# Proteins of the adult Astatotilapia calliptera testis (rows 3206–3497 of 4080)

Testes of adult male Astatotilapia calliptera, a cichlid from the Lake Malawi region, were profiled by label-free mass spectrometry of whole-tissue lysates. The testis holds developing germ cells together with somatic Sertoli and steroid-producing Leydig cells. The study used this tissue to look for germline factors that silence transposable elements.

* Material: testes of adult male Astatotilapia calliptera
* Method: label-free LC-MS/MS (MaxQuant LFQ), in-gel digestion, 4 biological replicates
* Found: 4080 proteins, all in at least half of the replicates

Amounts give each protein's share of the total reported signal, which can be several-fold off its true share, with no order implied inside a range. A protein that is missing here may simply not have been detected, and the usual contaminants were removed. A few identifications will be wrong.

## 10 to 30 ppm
id	accession	protein name
abcb7	ENSACLP00000008844.1	ATP binding cassette subfamily
ABHD5	ENSACLP00000011450.1	abhydrolase domain containing 5
abi1a	ENSACLP00000012137.1	abl interactor 1
ache	ENSACLP00000023018.1	acetylcholinesterase
acsbg2	ENSACLP00000016144.1	acyl-CoA synthetase bubblegum
acsl2	ENSACLP00000012034.1	long-chain-fatty-acid--CoA li
acss2	ENSACLP00000013842.1	acyl-CoA synthetase short chain
acss3	ENSACLP00000026889.1	acyl-CoA synthetase short chai
aga	ENSACLP00000016515.1	aspartylglucosaminidase
agfg1a	ENSACLP00000007898.1	arf-GAP domain and FG repeat-
agt	ENSACLP00000025967.1	angiotensinogen
akt1s1	ENSACLP00000034782.1	AKT1 substrate 1
aldh3a2a	ENSACLP00000030190.1	fatty aldehyde dehydrogena
ampd3b	ENSACLP00000032357.1	AMP deaminase 3-like
anapc4	ENSACLP00000025340.1	anaphase promoting complex sub
aplp2	ENSACLP00000032281.1	amyloid beta precursor like pro
aptx	ENSACLP00000027799.1	aprataxin
ARHGAP8	ENSACLP00000012168.1	rho GTPase-activating protei
arl2	ENSACLP00000031459.1	ADP ribosylation factor like GT
ascc2	ENSACLP00000005127.1	activating signal cointegrato
ash2l	ENSACLP00000029484.1	ASH2 like, histone lysine methyl
atp13a1	ENSACLP00000031538.1	
ATP6V0C	ENSACLP00000015403.1	V-type proton ATPase 16 kDa p
atxn10	ENSACLP00000005435.1	ataxin 10
bcas2	ENSACLP00000021879.1	BCAS2 pre-mRNA processing fac
bccip	ENSACLP00000005569.1	BRCA2 and CDKN1A interacting p
c8g	ENSACLP00000032239.1	complement C8 gamma chain
cab39l1	ENSACLP00000034227.1	calcium-binding protein 39-l
camlg	ENSACLP00000021734.1	calcium modulating ligand
cavin2a	ENSACLP00000006404.1	caveolae-associated protein
ccar1	ENSACLP00000016434.1	cell division cycle and apopto
ccdc151	ENSACLP00000022890.1	coiled-coil domain containing 1
ccz1	ENSACLP00000022397.1	CCZ1 homolog, vacuolar protein
cd2bp2	ENSACLP00000036361.1	CD2 cytoplasmic tail binding pr
cds2	ENSACLP00000004089.1	phosphatidate cytidylyltransfera
chaf1b	ENSACLP00000007697.1	chromatin assembly factor 1
chmp4bb	ENSACLP00000031436.1	charged multivesicular body
chtopa	ENSACLP00000024845.1	chromatin target of PRMT1
cmtm3	ENSACLP00000036982.1	CKLF like MARVEL transmembrane
cnnm4b	ENSACLP00000035934.1	metal transporter CNNM4-like
cnot11	ENSACLP00000022178.1	CCR4-NOT transcription complex
cnot2	ENSACLP00000005997.1	CCR4-NOT transcription complex
cnrip1a	ENSACLP00000003963.1	CB1 cannabinoid receptor-interac
commd6	ENSACLP00000039582.1	COMM domain containing 6
COQ10A	ENSACLP00000034235.1	coenzyme Q-binding protein COQ
CPQ	ENSACLP00000019477.1	carboxypeptidase Q
CSK	ENSACLP00000027573.1	C-terminal Src kinase
cwf19l1	ENSACLP00000013410.1	CWF19 like cell cycle contr
dao.2	ENSACLP00000038532.1	D-amino-acid oxidase, tandem d
dars2	ENSACLP00000004396.1	aspartyl-tRNA synthetase 2, mi
dbr1	ENSACLP00000035499.1	debranching RNA lariats 1
dcun1d2a	ENSACLP00000002817.1	DCN1-like protein 1
ddx3xa	ENSACLP00000020051.1	DEAD-box helicase 3 X-linked
ddx61	ENSACLP00000041004.1	probable ATP-dependent RNA hel
dffa	ENSACLP00000037489.1	DNA fragmentation factor subun
dhrs7b	ENSACLP00000010898.1	dehydrogenase/reductase 7B
dhx38	ENSACLP00000002723.1	DEAH (Asp-Glu-Ala-His) box poly
dis3	ENSACLP00000026447.1	DIS3 homolog, exosome endoribon
dmrt1	ENSACLP00000006582.1	doublesex- and mab-3-related
dnajc10	ENSACLP00000020577.1	DnaJ heat shock protein family
dqx1	ENSACLP00000010056.1	DEAQ-box RNA dependent ATPase 1
eef1akmt2	ENSACLP00000025720.1	EEF1A lysine methyltransfe
efhb	ENSACLP00000010960.1	EF-hand domain family member B
eif2b2	ENSACLP00000019546.1	eukaryotic translation initiati
eif2b4	ENSACLP00000017843.1	eukaryotic translation initiat
eif3eb	ENSACLP00000000794.1	eukaryotic translation initiati
eif4g2b	ENSACLP00000031056.1	eukaryotic translation initi
elp1	ENSACLP00000022350.1	elongator complex protein 1
emc10	ENSACLP00000034856.1	ER membrane protein complex subu
emc6	ENSACLP00000009598.1	ER membrane protein complex subun
eno4	ENSACLP00000008657.1	enolase 4
ENSACLP00000001949.1	ENSACLP00000001949.1	exonuclease 3-5 domain containing 1
ENSACLP00000003098.1	ENSACLP00000003098.1	
ENSACLP00000004589.1	ENSACLP00000004589.1	synuclein gamma
ENSACLP00000006883.1	ENSACLP00000006883.1	
ENSACLP00000007774.1	ENSACLP00000007774.1	
ENSACLP00000008972.1	ENSACLP00000008972.1	
ENSACLP00000008998.1	ENSACLP00000008998.1	
ENSACLP00000010654.1	ENSACLP00000010654.1	
ENSACLP00000011234.1	ENSACLP00000011234.1	dynein axonemal light chain 4
ENSACLP00000013556.1	ENSACLP00000013556.1	
ENSACLP00000014641.1	ENSACLP00000014641.1	ataxin-2-like protein
ENSACLP00000016180.1	ENSACLP00000016180.1	metadherin
ENSACLP00000017439.1	ENSACLP00000017439.1	
ENSACLP00000017789.1	ENSACLP00000017789.1	OTU deubiquitinase 4
ENSACLP00000018424.1	ENSACLP00000018424.1	protein phosphatase 1 regulatory subunit 12A-lik
ENSACLP00000019374.1	ENSACLP00000019374.1	CKLF-like MARVEL transmembrane domain-containin
ENSACLP00000019776.1	ENSACLP00000019776.1	tudor domain containing 5
ENSACLP00000019861.1	ENSACLP00000019861.1	
ENSACLP00000022450.1	ENSACLP00000022450.1	parvalbumin beta
ENSACLP00000024033.1	ENSACLP00000024033.1	phosphatidylinositol 3,4,5-trisphosphate 3-phosphata
ENSACLP00000024338.1	ENSACLP00000024338.1	tubulin alpha-1A chain
ENSACLP00000024755.1	ENSACLP00000024755.1	doublecortin
ENSACLP00000025286.1	ENSACLP00000025286.1	CD81 antigen-like
ENSACLP00000029092.1	ENSACLP00000029092.1	
ENSACLP00000029147.1	ENSACLP00000029147.1	
ENSACLP00000029994.1	ENSACLP00000029994.1	guanine nucleotide-binding protein G(I)/G(S)/G(O) s
ENSACLP00000030544.1	ENSACLP00000030544.1	
ENSACLP00000030832.1	ENSACLP00000030832.1	
ENSACLP00000031314.1	ENSACLP00000031314.1	beta-1,3-galactosyltransferase 2-like
ENSACLP00000031632.1	ENSACLP00000031632.1	protein phosphatase 4 regulatory subunit 1
ENSACLP00000032982.1	ENSACLP00000032982.1	protein phosphatase 3 catalytic subunit alpha
ENSACLP00000033331.1	ENSACLP00000033331.1	
ENSACLP00000033424.1	ENSACLP00000033424.1	kinesin light chain 1-like
ENSACLP00000034794.1	ENSACLP00000034794.1	gametocyte-specific factor 1-like
ENSACLP00000035197.1	ENSACLP00000035197.1	
ENSACLP00000035644.1	ENSACLP00000035644.1	
ENSACLP00000036329.1	ENSACLP00000036329.1	torsin-1A-interacting protein 1-like
ENSACLP00000036335.1	ENSACLP00000036335.1	multivesicular body subunit 12A
ENSACLP00000036695.1	ENSACLP00000036695.1	cholesterol 24-hydroxylase-like
ENSACLP00000039354.1	ENSACLP00000039354.1	neuronal acetylcholine receptor subunit alpha-10
ENSACLP00000039797.1	ENSACLP00000039797.1	calsequestrin-2-like
ENSACLP00000040160.1	ENSACLP00000040160.1	apoptosis-associated speck-like protein contain
ENSACLP00000041177.1	ENSACLP00000041177.1	
epcam	ENSACLP00000024080.1	epithelial cell adhesion molecu
epn1	ENSACLP00000033201.1	epsin-1-like
exoc3	ENSACLP00000000868.1	exocyst complex component 3
exoc5	ENSACLP00000034219.1	exocyst complex component 5
exoc7	ENSACLP00000031691.1	exocyst complex component 7
fam184a	ENSACLP00000001041.1	family with sequence similar
fam49ba	ENSACLP00000034263.1	protein FAM49B-like
fgg	ENSACLP00000040686.1	fibrinogen gamma chain
fmr1	ENSACLP00000031783.1	FMRP translational regulator 1
fnbp1b	ENSACLP00000040873.1	formin binding protein 1b
galt	ENSACLP00000037647.1	galactose-1-phosphate uridylyltr
gkap1	ENSACLP00000026568.1	G kinase anchoring protein 1
gna11a	ENSACLP00000001431.1	guanine nucleotide-binding pro
gng7	ENSACLP00000013750.1	guanine nucleotide-binding prot
golga4	ENSACLP00000000227.1	golgin A4
gopc	ENSACLP00000031417.1	golgi associated PDZ and coile
gpx3	ENSACLP00000003711.1	glutathione peroxidase 3
gsk3aa	ENSACLP00000031037.1	glycogen synthase kinase-3 beta
gtpbp1l	ENSACLP00000014053.1	GTP-binding protein 1-like
gyg1b	ENSACLP00000040642.1	glycogenin-1-like
HNRNPH3	ENSACLP00000012378.1	heterogeneous nuclear ribonuc
hp	ENSACLP00000037460.1	haptoglobin-like
hsd17b8	ENSACLP00000029161.1	hydroxysteroid 17-beta dehydr
ids	ENSACLP00000031920.1	iduronate 2-sulfatase
ift57	ENSACLP00000034883.1	intraflagellar transport 57
igf2r	ENSACLP00000002865.1	insulin-like growth factor 2
ikbkg	ENSACLP00000009197.1	NF-kappa-B essential modulato
ino80e	ENSACLP00000037995.1	INO80 complex subunit E
inppl1a	ENSACLP00000011457.1	inositol polyphosphate phos
insrb	ENSACLP00000031557.1	insulin receptor-like
ints3	ENSACLP00000009976.1	integrator complex subunit 3
irf2bp2a	ENSACLP00000034864.1	interferon regulatory factor
itgb8	ENSACLP00000032789.1	integrin subunit beta 8
kank4	ENSACLP00000001424.1	KN motif and ankyrin repeat d
LLGL1	ENSACLP00000018044.1	LLGL scribble cell polarity co
lpcat3	ENSACLP00000036797.1	lysophosphatidylcholine acylt
ly75	ENSACLP00000032531.1	lymphocyte antigen 75
map2k1	ENSACLP00000022835.1	mitogen-activated protein kin
march5	ENSACLP00000027508.1	membrane associated ring-CH-typ
marcksl1a	ENSACLP00000030088.1	MARCKS-related protein-like
mat2al	ENSACLP00000037194.1	methionine adenosyltransferas
micu1	ENSACLP00000038608.1	mitochondrial calcium uptake
mmachc	ENSACLP00000017149.1	metabolism of cobalamin associa
mnd1	ENSACLP00000040824.1	meiotic nuclear divisions 1
morc2	ENSACLP00000002167.1	MORC family CW-type zinc finge
mov10a	ENSACLP00000032379.1	putative helicase mov-10-B.2
mpp1	ENSACLP00000012411.1	membrane palmitoylated protein
mta2	ENSACLP00000022559.1	metastasis associated 1 family mem
mtdha	ENSACLP00000022075.1	metadherin a
mtm1	ENSACLP00000020558.1	myotubularin 1
myofl	ENSACLP00000017966.1	myoferlin like
nadka	ENSACLP00000025287.1	NAD kinase
nanp	ENSACLP00000028159.1	N-acetylneuraminic acid phosphata
ncapg	ENSACLP00000024293.1	non-SMC condensin I complex su
negr1	ENSACLP00000001510.1	neuronal growth regulator 1
nelfcd	ENSACLP00000006180.1	negative elongation factor com
nphp1	ENSACLP00000038040.1	nephrocystin 1
nuf2	ENSACLP00000037674.1	UF2 component of NDC80 kinetocho
osbpl11	ENSACLP00000015146.1	oxysterol binding protein l
PCBD2	ENSACLP00000022187.1	pterin-4 alpha-carbinolamine d
pcif1	ENSACLP00000021352.1	PDX1 C-terminal inhibiting factor
PDCL3	ENSACLP00000028610.1	phosducin like 3
pdia5	ENSACLP00000029848.1	protein disulfide isomerase fam
pdlim2	ENSACLP00000013854.1	PDZ and LIM domain protein 2
pdxdc1	ENSACLP00000003920.1	pyridoxal-dependent decarboxy
pex3	ENSACLP00000008982.1	peroxisomal biogenesis factor
pglyrp2	ENSACLP00000007081.1	N-acetylmuramoyl-L-alanine am
phyhipla	ENSACLP00000028590.1	phytanoyl-CoA 2-hydroxylas
pigu	ENSACLP00000025393.1	phosphatidylinositol glycan anchor
pih1d1	ENSACLP00000012595.1	PIH1 domain containing 1
pik3c3	ENSACLP00000019078.1	phosphatidylinositol 3-kinase
pitpnab	ENSACLP00000033205.1	phosphatidylinositol transf
plrg1	ENSACLP00000040726.1	pleiotropic regulator 1
plxna3	ENSACLP00000018957.1	plexin A3
plxnb2a	ENSACLP00000020066.1	plexin b2a
plxnb2b	ENSACLP00000039914.1	plexin-B2-like
ppcdc	ENSACLP00000018200.1	phosphopantothenoylcystei
PPHLN1	ENSACLP00000001421.1	periphilin 1
ppie	ENSACLP00000028773.1	peptidylprolyl isomerase E
ppp1r32	ENSACLP00000018719.1	protein phosphatase 1 regulat
prkaa1	ENSACLP00000041195.1	protein kinase AMP-activated c
prpf31	ENSACLP00000031339.1	pre-mRNA processing factor 3
ptrh2	ENSACLP00000038289.1	peptidyl-tRNA hydrolase 2
pycr3	ENSACLP00000036536.1	pyrroline-5-carboxylate reductas
rab4b	ENSACLP00000025848.1	RAB4B, member RAS oncogene fam
RAB9A	ENSACLP00000009735.1	RAB9A, member RAS oncogene fa
RABGAP1L	ENSACLP00000019837.1	RAB GTPase activating prote
rabif	ENSACLP00000005943.1	RAB interacting factor
rabl6b	ENSACLP00000009819.1	RAB, member RAS oncogene famil
rad1	ENSACLP00000007707.1	RAD1 checkpoint DNA exonuclease
rai14	ENSACLP00000028514.1	retinoic acid induced 14
rasa1a	ENSACLP00000008120.1	RAS p21 protein activator (GT
rbbp5	ENSACLP00000006889.1	RB binding protein 5, histone
RBPMS	ENSACLP00000004337.1	RNA binding protein, mRNA proc
rcc1l	ENSACLP00000034969.1	RCC1 like
rnaseh2a	ENSACLP00000013390.1	ribonuclease H2 subunit A
rnf114	ENSACLP00000038584.1	ring finger protein 114
rnf170	ENSACLP00000030251.1	ring finger protein 170
rnf40	ENSACLP00000018578.1	ring finger protein 40
rufy3	ENSACLP00000005553.1	RUN and FYVE domain containin
saal1	ENSACLP00000017072.1	serum amyloid A like 1
scamp3	ENSACLP00000014172.1	secretory carrier membrane pr
scamp4	ENSACLP00000008254.1	secretory carrier-associated m
scfd2	ENSACLP00000023723.1	sec1 family domain containing 2
scrib	ENSACLP00000006908.1	scribble planar cell polarity p
sf3b6	ENSACLP00000011384.1	splicing factor 3b subunit 6
si:ch211-198n5.11	ENSACLP00000037730.1	methylcrotonoyl-CoA
si:ch211-201h21.5	ENSACLP00000035904.1	inosine-uridine p
si:dkey-122a22.2	ENSACLP00000037469.1	uncharacterized LO
si:dkey-178e17.1	ENSACLP00000015138.1	solute carrier fam
si:dkey-40c11.2	ENSACLP00000008459.1	si:dkey-40c11.2
si:dkey-76k16.6	ENSACLP00000037451.1	glycine N-acyltransfer
SLC12A6	ENSACLP00000034769.1	solute carrier family 12 memb
slc25a21	ENSACLP00000011521.1	solute carrier family 25 me
slc25a24	ENSACLP00000002587.1	calcium-binding mitochondri
slc25a46	ENSACLP00000010196.1	solute carrier family 25 mem
slc30a1a	ENSACLP00000034489.1	solute carrier family 30 m
smad2	ENSACLP00000003084.1	mothers against decapentaplegic
smu1a	ENSACLP00000022139.1	WD40 repeat-containing protein SM
snap29	ENSACLP00000015114.1	synaptosome associated protei
snrpf	ENSACLP00000023721.1	small nuclear ribonucleoprotei
sntb1	ENSACLP00000019743.1	syntrophin beta 1
snupn	ENSACLP00000037145.1	snurportin 1
snx1a	ENSACLP00000036382.1	sorting nexin-1-like
snx8a	ENSACLP00000006896.1	sorting nexin 8
snx9b	ENSACLP00000021671.1	sorting nexin-9-like
SPAG1	ENSACLP00000014818.1	sperm associated antigen 1
spryd7b	ENSACLP00000000753.1	SPRY domain containing 7
sqstm1	ENSACLP00000027648.1	sequestosome 1
srp19	ENSACLP00000009177.1	signal recognition particle 19
srp9	ENSACLP00000027036.1	signal recognition particle 9
srsf4	ENSACLP00000005353.1	serine and arginine rich splici
tapbpl	ENSACLP00000035902.1	TAP binding protein like
tars3	ENSACLP00000027394.1	threonine--tRNA ligase, cytopl
tax1bp1b	ENSACLP00000005186.1	Tax1 binding protein 1
TBC1D13	ENSACLP00000009971.1	TBC1 domain family member 13
tbc1d15	ENSACLP00000031490.1	TBC1 domain family, member 15
tbc1d24	ENSACLP00000015376.1	TBC1 domain family, member 24
tbc1d5	ENSACLP00000000576.1	TBC1 domain family member 5
tbcelb	ENSACLP00000033033.1	tubulin-specific chaperone co
tfr1b	ENSACLP00000013152.1	transferrin receptor protein 1
timp2a	ENSACLP00000040333.1	TIMP metallopeptidase inhibitor
tmed1b	ENSACLP00000035744.1	transmembrane emp24 domain-co
tmem17	ENSACLP00000005896.1	transmembrane protein 17
tmpoa	ENSACLP00000031951.1	thymopoietin
tnpo3	ENSACLP00000008221.1	transportin 3
TRAPPC5	ENSACLP00000002172.1	trafficking protein particle
triobpb	ENSACLP00000024282.1	TRIO and F-actin binding prot
tut1	ENSACLP00000019711.1	terminal uridylyl transferase 1,
txndc15	ENSACLP00000022173.1	thioredoxin domain containin
tyw1	ENSACLP00000027555.1	S-adenosyl-L-methionine-dependen
uap1	ENSACLP00000008374.1	UDP-N-acetylglucosamine pyrophosp
ube2q2	ENSACLP00000009690.1	ubiquitin-conjugating enzyme
ube3d	ENSACLP00000035880.1	ubiquitin protein ligase E3D
ubxn6	ENSACLP00000008301.1	UBX domain protein 6
ubxn7	ENSACLP00000035637.1	UBX domain protein 7
uevld	ENSACLP00000003123.1	UEV and lactate/malate dehyroge
uggt2	ENSACLP00000011341.1	UDP-glucose glycoprotein gluc
uqcrh	ENSACLP00000035931.1	ubiquinol-cytochrome c reductas
usp33	ENSACLP00000009718.1	ubiquitin specific peptidase 33
vmp1	ENSACLP00000004316.1	vacuole membrane protein 1
vps36	ENSACLP00000034249.1	vacuolar protein sorting 36 ho
vti1b	ENSACLP00000040801.1	vesicle transport through inte
vwa8	ENSACLP00000016717.1	von Willebrand factor A domain co
wasf2	ENSACLP00000029054.1	WASP family member 2
wdr45b	ENSACLP00000036479.1	WD repeat domain 45B
wdr54	ENSACLP00000008984.1	WD repeat domain 54
wdr91	ENSACLP00000007054.1	WD repeat domain 91
xab2	ENSACLP00000030063.1	XPA binding protein 2
xpo7	ENSACLP00000015976.1	exportin 7
yipf3	ENSACLP00000006719.1	Yip1 domain family, member 3
YY1	ENSACLP00000029451.1	YY1 transcription factor a
zc3h7a	ENSACLP00000008043.1	zinc finger CCCH-type containing
zgc:114045	ENSACLP00000009175.1	arf-GAP domain and FG rep
zgc:123105	ENSACLP00000036116.1	putative monooxygenase p3
zmp:0000000711	ENSACLP00000027971.1	TUB like protein 3
ZNF830	ENSACLP00000029077.1	zinc finger protein 830
zw10	ENSACLP00000031248.1	zw10 kinetochore protein